Isoprenol exposure in Pseudomonas putida KT2440 strain HGL0496: whole-cell proteome (1 to 150 of 301)

HGL0496 is a Pseudomonas putida KT2440 strain from an adaptive laboratory evolution study on tolerance to isoprenol, a jet-fuel precursor. Cells were grown in M9 glucose medium with or without isoprenol. Isoprenol stresses membranes, and the supply used carried trace formaldehyde.

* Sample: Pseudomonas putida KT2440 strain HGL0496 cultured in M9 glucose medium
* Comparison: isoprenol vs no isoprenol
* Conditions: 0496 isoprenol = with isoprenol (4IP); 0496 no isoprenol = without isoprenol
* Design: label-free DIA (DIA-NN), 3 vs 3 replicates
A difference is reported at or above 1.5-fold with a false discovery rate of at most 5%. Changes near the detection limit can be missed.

Of 1939 proteins tested, 113 were higher and 188 lower in “0496 isoprenol” than in “0496 no isoprenol”.

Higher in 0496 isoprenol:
{"gene": "acd", "protein": "3-sulfinopropanoyl-CoA desulfinase", "factor": "130-fold"}
{"gene": "calA", "protein": "Coniferyl alcohol dehydrogenase", "factor": "62-fold"}
{"gene": "fadBA", "protein": "3-hydroxyacyl-CoA dehydrogenase type-2", "factor": "19-fold"}
{"gene": "adhB", "protein": "Alcohol dehydrogenase cytochrome c subunit", "factor": "19-fold"}
{"gene": "PP_2213", "protein": "Acyl-CoA synthetase", "factor": "17-fold"}
{"gene": "PP_4063", "protein": "Long-chain-fatty-acid-CoA ligase", "factor": "14-fold"}
{"gene": "ttgR", "protein": "Probable HTH-type transcriptional regulator TtgR", "factor": "12-fold"}
{"gene": "rbbA", "protein": "Ribosome-associated ATPase", "factor": "8.3-fold"}
{"gene": "yegH", "protein": "Transporter", "factor": "7.8-fold"}
{"gene": "phoQ", "protein": "histidine kinase", "factor": "7.5-fold"}
{"gene": "gltJ", "protein": "Glutamate / aspartate ABC transporter-permease subunit", "factor": "7.2-fold"}
{"gene": "PP_5126", "protein": "HDOD domain-containing protein", "factor": "7-fold"}
{"gene": "oprH", "protein": "Outer membrane protein H1", "factor": "6.9-fold"}
{"gene": "yqhD", "protein": "Alcohol dehydrogenase, NAD(P)-dependent", "factor": "6.6-fold"}
{"gene": "aldA", "protein": "Aldehyde dehydrogenase", "factor": "5.8-fold"}
{"gene": "PP_3622", "protein": "Isoquinoline 1-oxidoreductase, beta subunit", "factor": "5.6-fold"}
{"gene": "PP_2215", "protein": "Acetyl-CoA acetyltransferase", "factor": "5.3-fold"}
{"gene": "htpX", "protein": "Protease HtpX", "factor": "5.1-fold"}
{"gene": "frmA", "protein": "S-(hydroxymethyl)glutathione dehydrogenase", "factor": "4.9-fold"}
{"gene": "fbpA", "protein": "Iron(III) iron ABC transporter, periplasmic iron-binding protein", "factor": "4.9-fold"}
{"gene": "fadD-II", "protein": "Long-chain-fatty-acid--CoA ligase", "factor": "4.7-fold"}
{"gene": "mvaB", "protein": "hydroxymethylglutaryl-CoA lyase", "factor": "4.4-fold"}
{"gene": "ansB", "protein": "Glutaminase-asparaginase", "factor": "4.4-fold"}
{"gene": "PP_4668", "protein": "Transcriptional regulator, LysR family", "factor": "4.2-fold"}
{"gene": "phoP", "protein": "Two component system DNA-binding transcriptional dual regulator", "factor": "4.1-fold"}
{"gene": "nfxB", "protein": "HTH-type transcriptional regulator nfxB", "factor": "4.1-fold"}
{"gene": "ttgC", "protein": "Probable efflux pump outer membrane protein TtgC", "factor": "4.1-fold"}
{"gene": "ttgA", "protein": "Probable efflux pump periplasmic linker TtgA", "factor": "3.9-fold"}
{"gene": "PP_1794", "protein": "DUF4214 domain-containing protein", "factor": "3.9-fold"}
{"gene": "pstS", "protein": "", "factor": "3.8-fold"}
{"gene": "bkdB", "protein": "Dihydrolipoamide acetyltransferase component of pyruvate dehydrogenase complex", "factor": "3.8-fold"}
{"gene": "frmC", "protein": "S-formylglutathione hydrolase", "factor": "3.8-fold"}
{"gene": "PP_5353", "protein": "Tim44-like domain-containing protein", "factor": "3.7-fold"}
{"gene": "gltK", "protein": "Glutamate/aspartate import permease protein GltK", "factor": "3.7-fold"}
{"gene": "PP_3125", "protein": "Transcriptional regulator (Cro/CI family)", "factor": "3.6-fold"}
{"gene": "mscMB", "protein": "Mechanosensing system component YbdG", "factor": "3.5-fold"}
{"gene": "ibpA", "protein": "Small heat shock protein IbpA", "factor": "3-fold"}
{"gene": "PP_1395", "protein": "Transcriptional regulator, AraC family", "factor": "3-fold"}
{"gene": "fadB", "protein": "Fatty acid oxidation complex subunit alpha", "factor": "2.9-fold"}
{"gene": "fadA", "protein": "3-ketoacyl-CoA thiolase", "factor": "2.9-fold"}
{"gene": "PP_4197", "protein": "Transcriptional regulator, GntR family", "factor": "2.9-fold"}
{"gene": "mmsA-II", "protein": "methylmalonate-semialdehyde dehydrogenase (CoA acylating)", "factor": "2.8-fold"}
{"gene": "puuB", "protein": "Gamma-glutamylputrescine oxidase", "factor": "2.7-fold"}
{"gene": "PP_4923", "protein": "Outer membrane efflux protein", "factor": "2.7-fold"}
{"gene": "PP_2462", "protein": "Lipoprotein", "factor": "2.6-fold"}
{"gene": "gltI", "protein": "Glutamate / aspartate ABC transporter-periplasmic binding protein", "factor": "2.6-fold"}
{"gene": "gltL", "protein": "Glutamate / aspartate ABC transporter-ATP binding subunit", "factor": "2.6-fold"}
{"gene": "pstB2", "protein": "Phosphate import ATP-binding protein PstB 2", "factor": "2.6-fold"}
{"gene": "cadA-II", "protein": "P-type Cu(+) transporter", "factor": "2.5-fold"}
{"gene": "curA", "protein": "NADPH-dependent curcumin/dihydrocurcumin reductase", "factor": "2.5-fold"}
{"gene": "PP_2491", "protein": "ThiJ/PfpI family protein", "factor": "2.5-fold"}
{"gene": "glpK", "protein": "Glycerol kinase", "factor": "2.5-fold"}
{"gene": "PP_1313", "protein": "Transcriptional regulator, AraC family", "factor": "2.4-fold"}
{"gene": "envZ", "protein": "histidine kinase", "factor": "2.4-fold"}
{"gene": "recQ", "protein": "DNA helicase RecQ", "factor": "2.4-fold"}
{"gene": "copA", "protein": "", "factor": "2.4-fold"}
{"gene": "ftsK", "protein": "DNA translocase FtsK", "factor": "2.4-fold"}
{"gene": "mrpD", "protein": "K(+)/H(+) antiporter subunit D", "factor": "2.3-fold"}
{"gene": "ttgB", "protein": "Probable efflux pump membrane transporter TtgB", "factor": "2.3-fold"}
{"gene": "PP_5382", "protein": "Exported protein", "factor": "2.2-fold"}
{"gene": "rnt", "protein": "Ribonuclease T", "factor": "2.2-fold"}
{"gene": "copB", "protein": "", "factor": "2.2-fold"}
{"gene": "ghrB", "protein": "2-ketoaldonate reductase / hydroxypyruvate/glyoxylate reductase", "factor": "2.2-fold"}
{"gene": "PP_3825", "protein": "DUF1883 domain-containing protein", "factor": "2.2-fold"}
{"gene": "PP_2307", "protein": "CHAD domain-containing protein", "factor": "2.2-fold"}
{"gene": "hexR", "protein": "HTH-type transcriptional regulator HexR", "factor": "2-fold"}
{"gene": "PP_0891", "protein": "Lipid/polyisoprenoid-binding YceI-like domain-containing protein", "factor": "2-fold"}
{"gene": "mexF", "protein": "Efflux pump membrane transporter", "factor": "2-fold"}

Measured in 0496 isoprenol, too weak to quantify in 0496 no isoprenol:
{"gene": "peaE", "protein_name": "Phenylacetaldehyde dehydrogenase", "replicates_detected": "3/3"}
{"gene": "oprN", "protein_name": "Multidrug efflux RND outer membrane protein OprN", "replicates_detected": "3/3"}
{"gene": "PP_3901", "protein_name": "DUF1654 domain-containing protein", "replicates_detected": "3/3"}
{"gene": "PP_3425", "protein_name": "Efflux transporter RND family, MFP subunit", "replicates_detected": "3/3"}
{"gene": "PP_4470", "protein_name": "Transcriptional regulator (Arc domain-containing)", "replicates_detected": "3/3"}
{"gene": "PP_2141", "protein_name": "Uncharacterized protein", "replicates_detected": "3/3"}
{"gene": "gltP", "protein_name": "Probable proton/glutamate-aspartate symporter", "replicates_detected": "3/3"}

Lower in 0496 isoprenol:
{"gene_name": "pydX", "protein_name": "dihydrouracil dehydrogenase (NAD(+))", "factor": "37-fold"}
{"gene_name": "pydA", "protein_name": "dihydrouracil dehydrogenase (NAD(+))", "factor": "30-fold"}
{"gene_name": "PP_2678", "protein_name": "Hydrolase", "factor": "26-fold"}
{"gene_name": "PP_0563", "protein_name": "diguanylate cyclase", "factor": "25-fold"}
{"gene_name": "pqqE", "protein_name": "PqqA peptide cyclase", "factor": "16-fold"}
{"gene_name": "PP_2663", "protein_name": "GfdT protein", "factor": "14-fold"}
{"gene_name": "PP_2662", "protein_name": "Porin domain-containing protein", "factor": "12-fold"}
{"gene_name": "ccoO-I", "protein_name": "Cytochrome c oxidase subunit, cbb3-type", "factor": "11-fold"}
{"gene_name": "PP_0375", "protein_name": "Prolyl oligopeptidase family protein", "factor": "11-fold"}
{"gene_name": "gcvP1", "protein_name": "Glycine dehydrogenase (decarboxylating) 1", "factor": "10-fold"}
{"gene_name": "pedH", "protein_name": "Quinoprotein alcohol dehydrogenase PedH", "factor": "10-fold"}
{"gene_name": "katA", "protein_name": "Catalase", "factor": "9.8-fold"}
{"gene_name": "aldB-II", "protein_name": "Aldehyde dehydrogenase", "factor": "9.5-fold"}
{"gene_name": "aceA", "protein_name": "Isocitrate lyase", "factor": "9.2-fold"}
{"gene_name": "ccoP-I", "protein_name": "Cbb3-type cytochrome c oxidase subunit", "factor": "9.2-fold"}
{"gene_name": "PP_5267", "protein_name": "Cytochrome c5", "factor": "8.3-fold"}
{"gene_name": "argC2", "protein_name": "N-acetyl-gamma-glutamyl-phosphate reductase 2", "factor": "8-fold"}
{"gene_name": "cbcV", "protein_name": "Choline / betaine / carnitine ABC transporter-ATP binding subunit", "factor": "7.6-fold"}
{"gene_name": "ccoP-II", "protein_name": "Cbb3-type cytochrome c oxidase subunit", "factor": "7.1-fold"}
{"gene_name": "potA", "protein_name": "Spermidine/putrescine import ATP-binding protein PotA", "factor": "6.8-fold"}
{"gene_name": "yegQ", "protein_name": "Peptidase", "factor": "6.5-fold"}
{"gene_name": "opdP", "protein_name": "Glycine-glutamate dipeptide porin", "factor": "6.5-fold"}
{"gene_name": "PP_2673", "protein_name": "Pentapeptide repeat family protein", "factor": "6.3-fold"}
{"gene_name": "PP_2648", "protein_name": "Universal stress protein family", "factor": "6.3-fold"}
{"gene_name": "hemN", "protein_name": "Coproporphyrinogen-III oxidase", "factor": "6.2-fold"}
{"gene_name": "PP_2677", "protein_name": "Quinoprotein dehydrogenase-associated SoxYZ-like carrier", "factor": "6.1-fold"}
{"gene_name": "yhiI", "protein_name": "Translation-related protein", "factor": "6.1-fold"}
{"gene_name": "cc", "protein_name": "Cytochrome c4", "factor": "5.9-fold"}
{"gene_name": "PP_0181", "protein_name": "TIGR02647 family protein", "factor": "5.8-fold"}
{"gene_name": "PP_3234", "protein_name": "Heat shock protein, HSP20 family", "factor": "5.7-fold"}
{"gene_name": "PP_0318", "protein_name": "DUF904 domain-containing protein", "factor": "5.6-fold"}
{"gene_name": "PP_2668", "protein_name": "ABC efflux transporter, ATP-binding protein", "factor": "5.5-fold"}
{"gene_name": "PP_2187", "protein_name": "Universal stress protein family", "factor": "5.5-fold"}
{"gene_name": "selB", "protein_name": "Selenocysteyl-tRNA-specific translation elongation factor", "factor": "5.3-fold"}
{"gene_name": "pqqC", "protein_name": "Pyrroloquinoline-quinone synthase", "factor": "5.2-fold"}
{"gene_name": "arcC", "protein_name": "Carbamate kinase", "factor": "5.1-fold"}
{"gene_name": "dsbE", "protein_name": "", "factor": "5-fold"}
{"gene_name": "PP_3145", "protein_name": "DUF3313 domain-containing protein", "factor": "5-fold"}
{"gene_name": "PP_0914", "protein_name": "cyclic-guanylate-specific phosphodiesterase", "factor": "4.9-fold"}
{"gene_name": "PP_4154", "protein_name": "Class 3 aminotransferase", "factor": "4.7-fold"}
{"gene_name": "pedE", "protein_name": "Quinoprotein alcohol dehydrogenase PedE", "factor": "4.6-fold"}
{"gene_name": "PP_3232", "protein_name": "Acetyltransferase, GNAT family", "factor": "4.6-fold"}
{"gene_name": "PP_4870", "protein_name": "Azurin", "factor": "4.6-fold"}
{"gene_name": "pntB", "protein_name": "NAD(P) transhydrogenase subunit beta", "factor": "4.4-fold"}
{"gene_name": "PP_4642", "protein_name": "Cyclic diguanosine monophosphate-binding protein", "factor": "4.3-fold"}
{"gene_name": "PP_4259", "protein_name": "Iron-sulfur cluster-binding protein", "factor": "4.3-fold"}
{"gene_name": "PP_3135", "protein_name": "Glycosyl transferase", "factor": "4.3-fold"}
{"gene_name": "eutB", "protein_name": "Ethanolamine ammonia-lyase large subunit", "factor": "4.1-fold"}
{"gene_name": "pqqB", "protein_name": "Coenzyme PQQ synthesis protein B", "factor": "4.1-fold"}
{"gene_name": "PP_2128", "protein_name": "CheV-like chemotaxis protein", "factor": "4.1-fold"}
{"gene_name": "PP_0998", "protein_name": "DUF5064 domain-containing protein", "factor": "4.1-fold"}
{"gene_name": "ccoO-II", "protein_name": "Cytochrome c oxidase subunit, cbb3-type", "factor": "4-fold"}
{"gene_name": "glyA1", "protein_name": "Serine hydroxymethyltransferase 1", "factor": "4-fold"}
{"gene_name": "ldhA", "protein_name": "D-lactate dehydrogenase", "factor": "4-fold"}
{"gene_name": "arcA", "protein_name": "Arginine deiminase", "factor": "3.9-fold"}
{"gene_name": "PP_5391", "protein_name": "Uncharacterized protein", "factor": "3.9-fold"}
{"gene_name": "ccoN-I", "protein_name": "cytochrome-c oxidase", "factor": "3.8-fold"}
{"gene_name": "mgtE", "protein_name": "Magnesium transporter MgtE", "factor": "3.8-fold"}
{"gene_name": "dppA", "protein_name": "", "factor": "3.7-fold"}
{"gene_name": "PP_0280", "protein_name": "Arginine ABC transporter permease protein ArtM", "factor": "3.7-fold"}
{"gene_name": "petC", "protein_name": "Ubiquinol--cytochrome c reductase, cytochrome c1", "factor": "3.6-fold"}
{"gene_name": "PP_0887", "protein_name": "histidine kinase", "factor": "3.6-fold"}
{"gene_name": "PP_3720", "protein_name": "NAD(P)H quinone oxidoreductase", "factor": "3.5-fold"}
{"gene_name": "PP_2111", "protein_name": "Aerotaxis receptor", "factor": "3.4-fold"}
{"gene_name": "ycgB", "protein_name": "Type IV piliation protein", "factor": "3.4-fold"}
{"gene_name": "dld2", "protein_name": "D-lactate dehydrogenase (cytochrome)", "factor": "3.4-fold"}
{"gene_name": "PP_0768", "protein_name": "Response regulator/TPR domain protein", "factor": "3.4-fold"}
{"gene_name": "selA", "protein_name": "L-seryl-tRNA(Sec) selenium transferase", "factor": "3.3-fold"}

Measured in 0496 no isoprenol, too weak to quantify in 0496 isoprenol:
{"gene": "PP_2664", "description": "histidine kinase", "replicates_detected": "3/3"}
{"gene": "PP_1153", "description": "Lipoprotein", "replicates_detected": "3/3"}
{"gene": "PP_2669", "description": "Outer membrane protein", "replicates_detected": "3/3"}
{"gene": "gcvH1", "description": "Glycine cleavage system H protein 1", "replicates_detected": "3/3"}
{"gene": "PP_3289", "description": "Acetyltransferase, GNAT family", "replicates_detected": "3/3"}
{"gene": "gstA", "description": "Protein GstA", "replicates_detected": "3/3"}
{"gene": "PP_4589", "description": "D-isomer specific 2-hydroxyacid dehydrogenase family protein", "replicates_detected": "3/3"}

Isoprenol raises the TtgABC solvent efflux pump and its regulator TtgR, several alcohol and aldehyde dehydrogenases, acyl-CoA enzymes, and the formaldehyde dehydrogenase FrmA. PQQ biosynthesis proteins, the alcohol dehydrogenase PedH, cbb3-type cytochrome oxidase subunits, catalase and isocitrate lyase fall. The same shift appears when the other evolved strains are given isoprenol.